Title: Glucose-6-phosphate isomerase (JEQ12_005184), Ovis aries

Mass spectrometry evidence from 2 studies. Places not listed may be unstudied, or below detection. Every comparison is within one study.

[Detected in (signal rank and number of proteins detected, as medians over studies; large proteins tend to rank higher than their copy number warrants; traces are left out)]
- liver — rank 260 of 4800 (1 study)

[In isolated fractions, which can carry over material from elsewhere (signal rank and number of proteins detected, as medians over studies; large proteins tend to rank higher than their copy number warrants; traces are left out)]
- amniotic epithelial cells, microvesicle-depleted culture medium — rank 260 of 2100 (1 study)
- amniotic epithelial cells, culture medium — rank 540 of 2400 (1 study)